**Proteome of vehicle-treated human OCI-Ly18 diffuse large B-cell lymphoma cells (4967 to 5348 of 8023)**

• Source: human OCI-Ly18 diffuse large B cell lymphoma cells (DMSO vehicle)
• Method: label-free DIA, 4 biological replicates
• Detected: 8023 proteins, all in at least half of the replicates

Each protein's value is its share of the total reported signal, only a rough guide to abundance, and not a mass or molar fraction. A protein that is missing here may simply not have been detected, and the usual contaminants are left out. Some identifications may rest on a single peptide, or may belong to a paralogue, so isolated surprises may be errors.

rank	gene name	protein name	amount (ppm)	found in
4967	SEPHS2	Selenide, water dikinase 2	8.4	4/4
4968	FCF1	rRNA-processing protein FCF1 homolog	8.4	4/4
4969	MYLK3	Myosin light chain kinase 3	8.4	4/4
4970	MLF2	Myeloid leukemia factor 2	8.4	4/4
4971	ZFAND6	AN1-type zinc finger protein 6	8.4	4/4
4972	DPY19L3	Protein C-mannosyl-transferase DPY19L3	8.4	4/4
4973	RBM45	RNA-binding protein 45	8.3	4/4
4974	NCOR2	Nuclear receptor corepressor 2	8.3	4/4
4975	PPP2R5E	Serine/threonine-protein phosphatase 2A 56 kDa regulatory subunit epsilon isoform	8.3	4/4
4976	CEP152	Centrosomal protein of 152 kDa	8.3	4/4
4977	MAFG	Transcription factor MafG	8.3	4/4
4978	ZGPAT	Zinc finger CCCH-type with G patch domain-containing protein	8.3	4/4
4979	PGK2	Phosphoglycerate kinase 2	8.3	4/4
4980	CCNT2	Cyclin-T2	8.3	4/4
4981	RASSF6	Ras association domain-containing protein 6	8.3	4/4
4982	AUH	Methylglutaconyl-CoA hydratase, mitochondrial	8.3	4/4
4983	CAB39L	Calcium-binding protein 39-like	8.3	3/4
4984	NFKBIA	NF-kappa-B inhibitor alpha	8.3	4/4
4985	EEPD1	Endonuclease/exonuclease/phosphatase family domain-containing protein 1	8.3	4/4
4986	HPS1	BLOC-3 complex member HPS1	8.3	4/4
4987	SENP6	Sentrin-specific protease 6	8.3	4/4
4988	CDK8	Cyclin-dependent kinase 8	8.2	4/4
4989	ALMS1	Centrosome-associated protein ALMS1	8.2	4/4
4990	ZNG1A	Zinc-regulated GTPase metalloprotein activator 1A	8.2	4/4
4991	PTRHD1	Putative peptidyl-tRNA hydrolase PTRHD1	8.2	4/4
4992	ESCO1	N-acetyltransferase ESCO1	8.2	4/4
4993	ERLEC1	Endoplasmic reticulum lectin 1	8.2	4/4
4994	TRPS1	Zinc finger transcription factor Trps1	8.2	4/4
4995	PTCD2	Pentatricopeptide repeat-containing protein 2, mitochondrial	8.2	4/4
4996	KMT2B	Histone-lysine N-methyltransferase 2B	8.2	4/4
4997	ERCC4	DNA repair endonuclease XPF	8.2	4/4
4998	ARMCX5	Armadillo repeat-containing X-linked protein 5	8.2	4/4
4999	ESCO2	N-acetyltransferase ESCO2	8.2	4/4
5000	GALT	Galactose-1-phosphate uridylyltransferase	8.2	4/4
5001	CCDC69	Coiled-coil domain-containing protein 69	8.2	4/4
5002	NSUN6	tRNA (cytosine(72)-C(5))-methyltransferase NSUN6	8.2	4/4
5003	DGKZ	Diacylglycerol kinase zeta	8.2	4/4
5004	SYS1	Protein SYS1 homolog	8.2	4/4
5005	MCUR1	Mitochondrial calcium uniporter regulator 1	8.1	4/4
5006	WASHC3	WASH complex subunit 3	8.1	4/4
5007	PPP6R2	Serine/threonine-protein phosphatase 6 regulatory subunit 2	8.1	4/4
5008	CBX8	Chromobox protein homolog 8	8.1	4/4
5009	ACYP2	Acylphosphatase-2	8.1	4/4
5010	NAP1L5	Nucleosome assembly protein 1-like 5	8.1	4/4
5011	NOL12	Nucleolar protein 12	8.1	4/4
5012	CASP6	Caspase-6	8.1	4/4
5013	RNF185	E3 ubiquitin-protein ligase RNF185	8.1	4/4
5014	ODR4	Protein odr-4 homolog	8.1	4/4
5015	GON4L	GON-4-like protein	8.1	4/4
5016	SELENOT	Thioredoxin reductase-like selenoprotein T	8.1	4/4
5017	INTS5	Integrator complex subunit 5	8.1	4/4
5018	WDFY1	WD repeat and FYVE domain-containing protein 1	8.1	4/4
5019	STRN4	Striatin-4	8.1	4/4
5020	TCEANC2	Transcription elongation factor A N-terminal and central domain-containing protein 2	8.1	4/4
5021	CENPI	Centromere protein I	8.1	4/4
5022	BRPF1	Peregrin	8.1	4/4
5023	BLTP3A	Bridge-like lipid transfer protein family member 3A	8.1	4/4
5024	MAP3K4	Mitogen-activated protein kinase kinase kinase 4	8.1	4/4
5025	TAF12	Transcription initiation factor TFIID subunit 12	8.1	4/4
5026	TMEM185B	Transmembrane protein 185B	8.1	4/4
5027	GNB4	Guanine nucleotide-binding protein subunit beta-4	8.1	4/4
5028	SCLY	Selenocysteine lyase	8	4/4
5029	C11orf68	UPF0696 protein C11orf68	8	4/4
5030	PRKD2	Serine/threonine-protein kinase D2	8	4/4
5031	CNOT7	CCR4-NOT transcription complex subunit 7	8	4/4
5032	CSRP2	Cysteine and glycine-rich protein 2	8	4/4
5033	POLE4	DNA polymerase epsilon subunit 4	8	4/4
5034	NT5C3A	Cytosolic 5'-nucleotidase 3A	8	4/4
5035	CENPQ	Centromere protein Q	8	4/4
5036	MIB1	E3 ubiquitin-protein ligase MIB1	8	4/4
5037	SLFN5	Schlafen family member 5	8	4/4
5038	NEURL4	Neuralized-like protein 4	8	4/4
5039	MED24	Mediator of RNA polymerase II transcription subunit 24	8	4/4
5040	CNR1	Cannabinoid receptor 1	8	4/4
5041	L3MBTL3	Lethal(3)malignant brain tumor-like protein 3	8	4/4
5042	PAK4	Serine/threonine-protein kinase PAK 4	8	4/4
5043	ABT1	Activator of basal transcription 1	8	4/4
5044	SMCR8	Guanine nucleotide exchange protein SMCR8	7.9	4/4
5045	LRCH1	Leucine-rich repeat and calponin homology domain-containing protein 1	7.9	4/4
5046	NR2C1	Nuclear receptor subfamily 2 group C member 1	7.9	4/4
5047	ZBTB40	Zinc finger and BTB domain-containing protein 40	7.9	4/4
5048	PPFIA1	Liprin-alpha-1	7.9	4/4
5049	APAF1	Apoptotic protease-activating factor 1	7.9	4/4
5050	PHF12	PHD finger protein 12	7.9	4/4
5051	VPS26C	Vacuolar protein sorting-associated protein 26C	7.9	4/4
5052	ANKMY2	Ankyrin repeat and MYND domain-containing protein 2	7.9	4/4
5053	PUS3	tRNA pseudouridine(38/39) synthase	7.9	4/4
5054	SNRNP27	U4/U6.U5 small nuclear ribonucleoprotein 27 kDa protein	7.9	4/4
5055	CARD8	Caspase recruitment domain-containing protein 8	7.9	4/4
5056	RAB30	Ras-related protein Rab-30	7.9	4/4
5057	TRMT11	tRNA (guanine(10)-N(2))-methyltransferase TRMT11	7.9	4/4
5058	FSD1L	FSD1-like protein	7.8	4/4
5059	MYCBP	c-Myc-binding protein	7.8	4/4
5060	UBN1	Ubinuclein-1	7.8	4/4
5061	KIF5C	Kinesin heavy chain isoform 5C	7.8	4/4
5062	YES1	Tyrosine-protein kinase Yes	7.8	4/4
5063	CBX4	E3 SUMO-protein ligase CBX4	7.8	4/4
5064	URI1	Unconventional prefoldin RPB5 interactor 1	7.8	4/4
5065	CCNH	Cyclin-H	7.8	4/4
5066	C9orf72	Guanine nucleotide exchange factor C9orf72	7.8	4/4
5067	TBC1D7	TBC1 domain family member 7	7.8	4/4
5068	SLC66A2	Solute carrier family 66 member 2	7.8	4/4
5069	ATP6V1F	V-type proton ATPase subunit F	7.8	4/4
5070	ZNF296	Zinc finger protein 296	7.8	4/4
5071	PRMT9	Protein arginine N-methyltransferase 9	7.8	4/4
5072	DEF6	Differentially expressed in FDCP 6 homolog	7.8	4/4
5073	STARD3	StAR-related lipid transfer protein 3	7.8	4/4
5074	ANXA6	Annexin A6	7.8	4/4
5075	AGTRAP	Type-1 angiotensin II receptor-associated protein	7.7	4/4
5076	CAMLG	Guided entry of tail-anchored proteins factor CAMLG	7.7	4/4
5077	BSPRY	B box and SPRY domain-containing protein	7.7	4/4
5078	PRELID3B	PRELI domain containing protein 3B	7.7	3/4
5079	SLC31A1	High affinity copper uptake protein 1	7.7	4/4
5080	DUSP12	Dual specificity protein phosphatase 12	7.7	4/4
5081	MTCL2	Microtubule cross-linking factor 2	7.7	4/4
5082	WWOX	WW domain-containing oxidoreductase	7.7	4/4
5083	NFATC4	Nuclear factor of activated T-cells, cytoplasmic 4	7.7	4/4
5084	SLC25A14	Brain mitochondrial carrier protein 1	7.7	4/4
5085	FBXO45	F-box/SPRY domain-containing protein 1	7.7	4/4
5086	TXNDC15	Thioredoxin domain-containing protein 15	7.7	4/4
5087	NUMB	Protein numb homolog	7.7	4/4
5088	RBMS1	RNA-binding motif, single-stranded-interacting protein 1	7.7	4/4
5089	EMC8	ER membrane protein complex subunit 8	7.7	4/4
5090	ATP13A3	Polyamine-transporting ATPase 13A3	7.7	4/4
5091	SGPP1	Sphingosine-1-phosphate phosphatase 1	7.7	4/4
5092	TPD52L1	Tumor protein D53	7.7	4/4
5093	ZNF101	Zinc finger protein 101	7.7	4/4
5094	THAP11	THAP domain-containing protein 11	7.7	4/4
5095	TBC1D10C	Carabin	7.7	4/4
5096	RNF14	E3 ubiquitin-protein ligase RNF14	7.7	4/4
5097	NT5DC2	5'-nucleotidase domain-containing protein 2	7.7	4/4
5098	GNAO1	Guanine nucleotide-binding protein G(o) subunit alpha	7.7	4/4
5099	LCK	Tyrosine-protein kinase Lck	7.7	4/4
5100	UXS1	UDP-glucuronic acid decarboxylase 1	7.6	4/4
5101	NBEAL2	Neurobeachin-like protein 2	7.6	4/4
5102	TRIP11	Thyroid receptor-interacting protein 11	7.6	4/4
5103	MED25	Mediator of RNA polymerase II transcription subunit 25	7.6	4/4
5104	SFXN5	Sideroflexin-5	7.6	4/4
5105	NDRG1	Protein NDRG1	7.6	4/4
5106	NACC1	Nucleus accumbens-associated protein 1	7.6	4/4
5107	MTMR14	Phosphatidylinositol-3,5-bisphosphate 3-phosphatase MTMR14	7.6	4/4
5108	PRMT7	Protein arginine N-methyltransferase 7	7.6	4/4
5109	AFG2A	ATPase family gene 2 protein homolog A	7.6	4/4
5110	CIR1	Corepressor interacting with RBPJ 1	7.6	4/4
5111	CENPK	Centromere protein K	7.6	4/4
5112	STX10	Syntaxin-10	7.6	4/4
5113	XYLB	Xylulose kinase	7.6	4/4
5114	RAB11FIP5	Rab11 family-interacting protein 5	7.6	4/4
5115	INPP5K	Inositol polyphosphate 5-phosphatase K	7.6	4/4
5116	NAA16	N-alpha-acetyltransferase 16, NatA auxiliary subunit	7.6	4/4
5117	PPM1D	Protein phosphatase 1D	7.6	4/4
5118	EML2	Echinoderm microtubule-associated protein-like 2	7.6	4/4
5119	SKA2	Spindle and kinetochore-associated protein 2	7.6	4/4
5120	IPPK	Inositol-pentakisphosphate 2-kinase	7.6	4/4
5121	ATRN	Attractin	7.6	4/4
5122	ATG2B	Autophagy-related protein 2 homolog B	7.6	4/4
5123	POLG	DNA polymerase subunit gamma-1	7.6	4/4
5124	RBBP9	Serine hydrolase RBBP9	7.5	4/4
5125	NIBAN1	Protein Niban 1	7.5	4/4
5126	TASOR2	Protein TASOR 2	7.5	4/4
5127	MTIF3	Translation initiation factor IF-3, mitochondrial	7.5	4/4
5128	FBXO7	F-box only protein 7	7.5	4/4
5129	WDR13	WD repeat-containing protein 13	7.5	4/4
5130	XIAP	E3 ubiquitin-protein ligase XIAP	7.5	4/4
5131	SLC17A5	Sialin	7.5	4/4
5132	CUEDC2	CUE domain-containing protein 2	7.5	4/4
5133	NFKB2	Nuclear factor NF-kappa-B p100 subunit	7.5	4/4
5134	SUV39H1	Histone-lysine N-methyltransferase SUV39H1	7.5	4/4
5135	ZNF146	Zinc finger protein OZF	7.5	4/4
5136	MARF1	Meiosis regulator and mRNA stability factor 1	7.5	4/4
5137	ACOT8	Acyl-coenzyme A thioesterase 8	7.5	4/4
5138	ELAPOR1	Endosome/lysosome-associated apoptosis and autophagy regulator 1	7.5	4/4
5139	SGF29	SAGA-associated factor 29	7.5	4/4
5140	DAPP1	Dual adapter for phosphotyrosine and 3-phosphotyrosine and 3-phosphoinositide	7.5	4/4
5141	HLA-DMA	HLA class II histocompatibility antigen, DM alpha chain	7.5	4/4
5142	CASK	Peripheral plasma membrane protein CASK	7.5	4/4
5143	TDRD3	Tudor domain-containing protein 3	7.5	4/4
5144	KBTBD4	Kelch repeat and BTB domain-containing protein 4	7.5	4/4
5145	PLSCR1	Phospholipid scramblase 1	7.5	4/4
5146	KIF14	Kinesin-like protein KIF14	7.5	4/4
5147	DHRS7	Dehydrogenase/reductase SDR family member 7	7.5	4/4
5148	OPA3	Optic atrophy 3 protein	7.4	4/4
5149	ZNHIT2	Zinc finger HIT domain-containing protein 2	7.4	4/4
5150	UBASH3B	Ubiquitin-associated and SH3 domain-containing protein B	7.4	4/4
5151	INO80B	INO80 complex subunit B	7.4	4/4
5152	TMEM160	Transmembrane protein 160	7.4	4/4
5153	PFDN4	Prefoldin subunit 4	7.4	4/4
5154	ZNHIT3	Zinc finger HIT domain-containing protein 3	7.4	4/4
5155	MYORG	Myogenesis-regulating glycosidase	7.4	4/4
5156	DENND1A	DENN domain-containing protein 1A	7.4	4/4
5157	NACA4P	Putative nascent polypeptide-associated complex subunit alpha-like protein	7.4	4/4
5158	IFRD1	Interferon-related developmental regulator 1	7.4	4/4
5159	PFDN6	Prefoldin subunit 6	7.4	4/4
5160	PAN3	PAN2-PAN3 deadenylation complex subunit PAN3	7.4	4/4
5161	RPS6KA4	Ribosomal protein S6 kinase alpha-4	7.4	4/4
5162	SLC25A40	Mitochondrial glutathione transporter SLC25A40	7.4	4/4
5163	DUS1L	tRNA-dihydrouridine(16/17) synthase [NAD(P)(+)]-like	7.4	4/4
5164	NEK7	Serine/threonine-protein kinase Nek7	7.4	4/4
5165	TINF2	TERF1-interacting nuclear factor 2	7.3	4/4
5166	OSBPL3	Oxysterol-binding protein-related protein 3	7.3	4/4
5167	ZNF526	Zinc finger protein 526	7.3	4/4
5168	PRR14L	Protein PRR14L	7.3	4/4
5169	CD83	CD83 antigen	7.3	4/4
5170	VAMP4	Vesicle-associated membrane protein 4	7.3	4/4
5171	CNOT6L	CCR4-NOT transcription complex subunit 6-like	7.3	4/4
5172	DNAJC17	DnaJ homolog subfamily C member 17	7.3	4/4
5173	TOMM40L	Mitochondrial import receptor subunit TOM40B	7.3	4/4
5174	ENPP4	Bis(5'-adenosyl)-triphosphatase ENPP4	7.3	4/4
5175	ASB6	Ankyrin repeat and SOCS box protein 6	7.3	4/4
5176	HIBADH	3-hydroxyisobutyrate dehydrogenase, mitochondrial	7.3	4/4
5177	THEMIS2	Protein THEMIS2	7.3	4/4
5178	WDR73	Integrator complex assembly factor WDR73	7.3	4/4
5179	SMAD3	Mothers against decapentaplegic homolog 3	7.3	4/4
5180	AGTPBP1	Cytosolic carboxypeptidase 1	7.3	4/4
5181	COX11	Cytochrome c oxidase assembly protein COX11, mitochondrial	7.3	4/4
5182	ZNF217	Zinc finger protein 217	7.3	4/4
5183	COG7	Conserved oligomeric Golgi complex subunit 7	7.3	4/4
5184	IBTK	Inhibitor of Bruton tyrosine kinase	7.3	4/4
5185	TP53I11	Tumor protein p53-inducible protein 11	7.2	4/4
5186	CPSF4	Cleavage and polyadenylation specificity factor subunit 4	7.2	4/4
5187	MED8	Mediator of RNA polymerase II transcription subunit 8	7.2	4/4
5188	CRADD	Death domain-containing protein CRADD	7.2	4/4
5189	ZNF655	Zinc finger protein 655	7.2	3/4
5190	ZNF654	Zinc finger protein 654	7.2	4/4
5191	APOBEC3B	DNA dC->dU-editing enzyme APOBEC-3B	7.2	2/4
5192	SLC15A4	Solute carrier family 15 member 4	7.2	4/4
5193	BRD1	Bromodomain-containing protein 1	7.2	4/4
5194	MCM3AP	Germinal-center associated nuclear protein	7.2	4/4
5195	FAM168A	Protein FAM168A	7.2	4/4
5196	TMLHE	Trimethyllysine dioxygenase, mitochondrial	7.2	4/4
5197	OIP5	Protein Mis18-beta	7.2	4/4
5198	MIER3	Mesoderm induction early response protein 3	7.2	4/4
5199	SRSF8	Serine/arginine-rich splicing factor 8	7.2	4/4
5200	PRKAR2B	cAMP-dependent protein kinase type II-beta regulatory subunit	7.2	4/4
5201	RAD17	Cell cycle checkpoint protein RAD17	7.2	4/4
5202	TRAPPC9	Trafficking protein particle complex subunit 9	7.2	4/4
5203	ADAM17	Disintegrin and metalloproteinase domain-containing protein 17	7.2	4/4
5204	FYN	Tyrosine-protein kinase Fyn	7.2	4/4
5205	DLGAP5	Disks large-associated protein 5	7.2	4/4
5206	REEP4	Receptor expression-enhancing protein 4	7.1	4/4
5207	ELL3	RNA polymerase II elongation factor ELL3	7.1	4/4
5208	FBXL18	F-box/LRR-repeat protein 18	7.1	4/4
5209	GOLM1	Golgi membrane protein 1	7.1	4/4
5210	TNRC6B	Trinucleotide repeat-containing gene 6B protein	7.1	4/4
5211	HTRA2	Serine protease HTRA2, mitochondrial	7.1	4/4
5212	NCOR1	Nuclear receptor corepressor 1	7.1	4/4
5213	PHC2	Polyhomeotic-like protein 2	7.1	4/4
5214	DLG3	Disks large homolog 3	7.1	4/4
5215	BLOC1S6	Biogenesis of lysosome-related organelles complex 1 subunit 6	7.1	4/4
5216	PDPK1	3-phosphoinositide-dependent protein kinase 1	7.1	4/4
5217	MYO19	Unconventional myosin-XIX	7.1	4/4
5218	PALD1	Paladin	7.1	4/4
5219	WDR44	WD repeat-containing protein 44	7.1	4/4
5220	BAG3	BAG family molecular chaperone regulator 3	7.1	4/4
5221	STK38L	Serine/threonine-protein kinase 38-like	7.1	4/4
5222	ICE2	Little elongation complex subunit 2	7.1	4/4
5223	BTN3A1	Butyrophilin subfamily 3 member A1	7.1	4/4
5224	JMJD6	Bifunctional arginine demethylase and lysyl-hydroxylase JMJD6	7.1	4/4
5225	QPCTL	Glutaminyl-peptide cyclotransferase-like protein	7.1	4/4
5226	PLEKHF1	Pleckstrin homology domain-containing family F member 1	7.1	4/4
5227	CRTAP	Cartilage-associated protein	7.1	4/4
5228	NECTIN1	Nectin-1	7.1	4/4
5229	SMG6	Telomerase-binding protein EST1A	7.1	4/4
5230	TSEN54	tRNA-splicing endonuclease subunit Sen54	7.1	4/4
5231	DTL	Denticleless protein homolog	7	4/4
5232	YIPF3	Protein YIPF3	7	4/4
5233	NCOA7	Nuclear receptor coactivator 7	7	4/4
5234	NMRAL1	NmrA-like family domain-containing protein 1	7	4/4
5235	ZNF250	Zinc finger protein 250	7	4/4
5236	MYB	Transcriptional activator Myb	7	4/4
5237	RSRC1	Serine/Arginine-related protein 53	7	4/4
5238	BAK1	Bcl-2 homologous antagonist/killer	7	4/4
5239	GAN	Gigaxonin	7	4/4
5240	SNX29	Sorting nexin-29	7	4/4
5241	ESS2	Splicing factor ESS-2 homolog	7	4/4
5242	SYT11	Synaptotagmin-11	7	4/4
5243	SORL1	Sortilin-related receptor	7	4/4
5244	AEBP2	Zinc finger protein AEBP2	7	4/4
5245	HPCAL1	Hippocalcin-like protein 1	7	4/4
5246	NDUFB8	NADH dehydrogenase [ubiquinone] 1 beta subcomplex subunit 8, mitochondrial	6.9	4/4
5247	GPS2	G protein pathway suppressor 2	6.9	3/4
5248	ARMCX2	Armadillo repeat-containing X-linked protein 2	6.9	4/4
5249	EMC3	ER membrane protein complex subunit 3	6.9	4/4
5250	RIC1	Guanine nucleotide exchange factor subunit RIC1	6.9	4/4
5251	NLRP1	NACHT, LRR and PYD domains-containing protein 1	6.9	4/4
5252	MGST3	Glutathione S-transferase 3, mitochondrial	6.9	4/4
5253	CCDC127	Coiled-coil domain-containing protein 127	6.9	4/4
5254	CEP44	Centrosomal protein of 44 kDa	6.9	4/4
5255	SIRT6	NAD-dependent protein deacylase sirtuin-6	6.9	4/4
5256	CBL	E3 ubiquitin-protein ligase CBL	6.9	4/4
5257	EMB	Embigin	6.9	4/4
5258	PEX1	Peroxisomal ATPase PEX1	6.9	4/4
5259	TBC1D22A	TBC1 domain family member 22A	6.9	4/4
5260	NKAP	NF-kappa-B-activating protein	6.9	4/4
5261	RFX7	DNA-binding protein RFX7	6.9	4/4
5262	ZBTB21	Zinc finger and BTB domain-containing protein 21	6.9	4/4
5263	CRTC1	CREB-regulated transcription coactivator 1	6.9	4/4
5264	ATP11C	Phospholipid-transporting ATPase IG	6.9	4/4
5265	RAVER2	Ribonucleoprotein PTB-binding 2	6.9	4/4
5266	TLE1	Transducin-like enhancer protein 1	6.9	4/4
5267	KCMF1	E3 ubiquitin-protein ligase KCMF1	6.9	4/4
5268	HSH2D	Hematopoietic SH2 domain-containing protein	6.9	3/4
5269	CRACR2A	EF-hand calcium-binding domain-containing protein 4B	6.9	4/4
5270	NAA35	N-alpha-acetyltransferase 35, NatC auxiliary subunit	6.9	4/4
5271	MRM2	rRNA methyltransferase 2, mitochondrial	6.9	4/4
5272	PARL	Presenilin-associated rhomboid-like protein, mitochondrial	6.8	4/4
5273	SLC25A15	Mitochondrial ornithine transporter 1	6.8	4/4
5274	ZNF552	Zinc finger protein 552	6.8	3/4
5275	TMEM135	Transmembrane protein 135	6.8	4/4
5276	ROGDI	Protein rogdi homolog	6.8	2/4
5277	KANK2	KN motif and ankyrin repeat domain-containing protein 2	6.8	4/4
5278	PARG	Poly(ADP-ribose) glycohydrolase	6.8	4/4
5279	ARL8A	ADP-ribosylation factor-like protein 8A	6.8	4/4
5280	SLAIN1	SLAIN motif-containing protein 1	6.8	4/4
5281	CENPB	Major centromere autoantigen B	6.8	4/4
5282	ALG13	UDP-N-acetylglucosamine transferase subunit ALG13	6.8	4/4
5283	SLC33A1	Acetyl-coenzyme A transporter 1	6.8	4/4
5284	RPS6KB2	Ribosomal protein S6 kinase beta-2	6.8	4/4
5285	AKR1C3	Aldo-keto reductase family 1 member C3	6.8	4/4
5286	HEXD	Hexosaminidase D	6.8	4/4
5287	ZBED1	E3 SUMO-protein ligase ZBED1	6.8	4/4
5288	SPART	Spartin	6.8	4/4
5289	NT5C3B	7-methylguanosine phosphate-specific 5'-nucleotidase	6.8	4/4
5290	FER	Tyrosine-protein kinase Fer	6.8	4/4
5291	JPH1	Junctophilin-1	6.8	4/4
5292	EPDR1	Mammalian ependymin-related protein 1	6.8	4/4
5293	WEE1	Wee1-like protein kinase	6.7	4/4
5294	PPP1R13L	RelA-associated inhibitor	6.7	4/4
5295	RREB1	Ras-responsive element-binding protein 1	6.7	4/4
5296	PIP4K2C	Phosphatidylinositol 5-phosphate 4-kinase type-2 gamma	6.7	4/4
5297	SLC27A5	Long-chain fatty acid transport protein 5	6.7	4/4
5298	LMBRD2	G-protein coupled receptor-associated protein LMBRD2	6.7	4/4
5299	COA1	Cytochrome c oxidase assembly factor 1 homolog	6.7	4/4
5300	KDM5A	Lysine-specific demethylase 5A	6.7	4/4
5301	SELENOF	Selenoprotein F	6.7	4/4
5302	MTRES1	Mitochondrial transcription rescue factor 1	6.7	4/4
5303	PIBF1	Progesterone-induced-blocking factor 1	6.7	4/4
5304	SELENOS	Selenoprotein S	6.7	4/4
5305	MTMR4	Phosphatidylinositol-3,5-bisphosphate 3-phosphatase MTMR4	6.7	4/4
5306	MICAL2	[F-actin]-monooxygenase MICAL2	6.7	2/4
5307	PRKAB1	5'-AMP-activated protein kinase subunit beta-1	6.7	4/4
5308	BRCA2	Breast cancer type 2 susceptibility protein	6.7	4/4
5309	PTCD1	Pentatricopeptide repeat-containing protein 1, mitochondrial	6.7	4/4
5310	FCHSD2	F-BAR and double SH3 domains protein 2	6.7	4/4
5311	ZNF462	Zinc finger protein 462	6.7	4/4
5312	MYC	Myc proto-oncogene protein	6.7	4/4
5313	USP28	Ubiquitin carboxyl-terminal hydrolase 28	6.7	4/4
5314	ISCA2	Iron-sulfur cluster assembly 2 homolog, mitochondrial	6.7	4/4
5315	CEP135	Centrosomal protein of 135 kDa	6.6	4/4
5316	ATP7A	Copper-transporting ATPase 1	6.6	4/4
5317	NTHL1	Endonuclease III-like protein 1	6.6	4/4
5318	CERS5	Ceramide synthase 5	6.6	4/4
5319	KATNA1	Katanin p60 ATPase-containing subunit A1	6.6	4/4
5320	METTL17	Ribosome assembly protein METTL17, mitochondrial	6.6	4/4
5321	CASP4	Caspase-4	6.6	4/4
5322	ATG4B	Cysteine protease ATG4B	6.6	4/4
5323	DUS2	tRNA-dihydrouridine(20) synthase [NAD(P)+]-like	6.6	4/4
5324	WASF1	Actin-binding protein WASF1	6.6	4/4
5325	CD320	CD320 antigen	6.6	4/4
5326	MACROD1	ADP-ribose glycohydrolase MACROD1	6.6	4/4
5327	TBC1D10A	TBC1 domain family member 10A	6.6	4/4
5328	KDM3A	Lysine-specific demethylase 3A	6.6	4/4
5329	DGLUCY	D-glutamate cyclase, mitochondrial	6.6	4/4
5330	ZNF618	Zinc finger protein 618	6.6	4/4
5331	CCDC174	Coiled-coil domain-containing protein 174	6.6	4/4
5332	ATG12	Ubiquitin-like protein ATG12	6.6	4/4
5333	FYTTD1	UAP56-interacting factor	6.6	4/4
5334	PEX26	Peroxisome assembly protein 26	6.6	4/4
5335	STAMBPL1	AMSH-like protease	6.6	4/4
5336	CNIH4	Protein cornichon homolog 4	6.6	4/4
5337	TACC1	Transforming acidic coiled-coil-containing protein 1	6.6	4/4
5338	ANKDD1A	Ankyrin repeat and death domain-containing protein 1A	6.6	4/4
5339	SH3KBP1	SH3 domain-containing kinase-binding protein 1	6.6	4/4
5340	ANAPC4	Anaphase-promoting complex subunit 4	6.5	4/4
5341	PLEKHA5	Pleckstrin homology domain-containing family A member 5	6.5	4/4
5342	GTPBP2	GTP-binding protein 2	6.5	4/4
5343	SHARPIN	Sharpin	6.5	4/4
5344	HROB	Homologous recombination OB-fold protein	6.5	4/4
5345	NENF	Neudesin	6.5	4/4
5346	RMND5A	E3 ubiquitin-protein transferase RMND5A	6.5	4/4
5347	GZF1	GDNF-inducible zinc finger protein 1	6.5	4/4
5348	MND1	Meiotic nuclear division protein 1 homolog	6.5	4/4